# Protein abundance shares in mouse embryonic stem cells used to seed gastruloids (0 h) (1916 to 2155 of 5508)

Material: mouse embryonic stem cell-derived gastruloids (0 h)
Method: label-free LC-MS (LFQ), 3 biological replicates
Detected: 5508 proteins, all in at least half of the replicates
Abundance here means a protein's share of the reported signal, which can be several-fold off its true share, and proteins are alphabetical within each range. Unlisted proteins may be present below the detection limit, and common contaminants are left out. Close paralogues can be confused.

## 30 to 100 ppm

Aacs
Acot1
Actc1/Actg2/Acta2
Acy1
Adpgk
Ampd2
Anapc5
Ap1m1
Apobec3
Arf5
Arhgef1
Arih1
Arpc1a
Ascc3
Atad1
Atp13a1
Atp2b1
Aurka
Bacc1
Bag3
Bcl2l13
Btf3l4
Bud31
Cbl
Ccdc25
Ccnh
Cdc34
Cdca8
Champ1
Chd8
Cit
Clpb
Cmtr1
Cnot9
Coil
Col18a1
Copg2
Cpne3
Crabp1
Crip2
Ctdp1
Ctsb
Cul7
Cwc15
Cwc22
Cyp51a1
Ddx41
Ddx49
Ddx50
Dera
Dhodh
Dhrs7b
Dhx33
Dnajb1
Dnajc11
Dpm1
Dppa5a
Dpysl5
Dus3l
Edc3
Elp4
Emc1
Emsy
Ep300
Ephx2
Erc1
Erlin2
Exosc8
Ezh2
Fah
Fbll1
Fth1
Gaa
Gabpa
Gcat
Gfpt1
Gga3
Git1
Gk
Gm6871
Gna13
Gnas
Gorasp2
Grsf1
Gsk3a
Gss
Gtpbp1
Hdac4
Hectd1
Hexim1
Hmox2
Hook1
Hpcal1
Inpp5f
IntS13
Ints7
Ints9
Kdm5b
Kras
Lama5
Ldlr
Lims1
Lin7c
Llgl1
Llgl2
LRWD1
Lsm6
Lypla2
Macroh2a1
Marchf5
Mdc1
Mfap1b/Mfap1a
Mia3
Mkrn1
Mlec
Mmut
Mnat1
Morf4l2
Mrpl22
Mrpl40
Mrpl46
Mrps16
Mta3
Mvd
Myo5a
Naa30
Naa35
Ncln
Ncor1
Ndufa12
Ndufa8
Ndufab1
Nit1
Nol7
Nosip
Nup58
Nxn
Orc3
Osgep
P4ha1
Parn
Pc
Pcid2
Pdcd6
Pdcl3
Pdlim7
Peg3
Pgam5
Pin4
Pitpna
Pkp2
Plcg1
Pmvk
Pnkp
Poldip2
Polr1e
Pou5f1
Ppig
Ppp1r8
Prc1
Prkci
Prpf38a
Prrc2b
Psmb10
Psmd9
Psmg2
Pus1
Qrich1
Rab11fip1
Rab5c
Rbm22
Rbx1
Rdh11
Rhot1
Riox2
Rock2
RtcA
Sbno1
Sdad1
Sec16a
Sec63
Sephs1
Sgpl1
Sirt1
Skic3
Slc4a7
Slirp
Sltm
Snrpc
Snx27
Snx6
Spc24
Spout1
Srpra
Srsf11
Ssr4
Ssu72
Stau1
Stmn2
Stub1
Sun1
Tacc3
Tarbp2
Tbl1x
Tfe3
Thoc5
Tm9sf2
Tm9sf4
Tmed2
Tmed7
Tmem214
Tmod3
Tnpo2
Ttc1
Tuba3a
Tut1
Txndc12
Ube3c
Ufd1
Ufl1
Usp19
Usp24
Usp34
Vps25
Vta1
Washc5
Wdr33
Wdtc1
Wtap
Xrcc1
Yap1
Yars2
Ylpm1
Zc3h7b
Zcchc8
Zdbf2
Zmym4
Znf207
Zranb2
Zwilch